# E3 ubiquitin-protein ligase SH3RF3 (Sh3rf3) in Mus musculus

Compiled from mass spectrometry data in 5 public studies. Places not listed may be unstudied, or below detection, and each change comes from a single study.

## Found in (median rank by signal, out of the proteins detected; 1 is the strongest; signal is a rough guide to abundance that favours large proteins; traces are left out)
- dentate gyrus | #2800 of 4700 (1 study)
- cortical neurons | #3900 of 8600 (1 study)
- primary neurons | #5600 of 9200 (1 study)

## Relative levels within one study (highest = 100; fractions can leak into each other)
- dorsal spinal cord 100

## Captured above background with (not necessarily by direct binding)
- PSD95 intrabody-TurboID vs control TurboID, wild-type mice, 1 month [biotinylated proteins captured from hippocampal CA1 pyramidal neurons of mice]: 2.9-fold (n=4)
- PSD95 intrabody-TurboID vs control TurboID, AppNL-G-F mice, 1 month [biotinylated proteins captured from hippocampal CA1 pyramidal neurons of mice]: 2.4-fold (n=4)
- PSD95 intrabody-TurboID vs control TurboID, wild-type mice, 6 months [biotinylated proteins captured from hippocampal CA1 pyramidal neurons of mice]: 2.7-fold (n=4)
- PSD95 intrabody-TurboID vs control TurboID, AppNL-G-F mice, 6 months [biotinylated proteins captured from hippocampal CA1 pyramidal neurons of mice]: 3.1-fold (n=4); this study has 2 more such comparisons
- Sh3rf3-3xFLAG IP vs wild-type control IP [anti-FLAG immunoprecipitates from prefrontal cortex of adult mice]: quantified only in Sh3rf3-FLAG (n=4)

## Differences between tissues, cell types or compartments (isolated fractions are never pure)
- dorsal spinal cord vs dorsal root ganglia [Mus musculus]: quantified only in Spinal cord (n=6)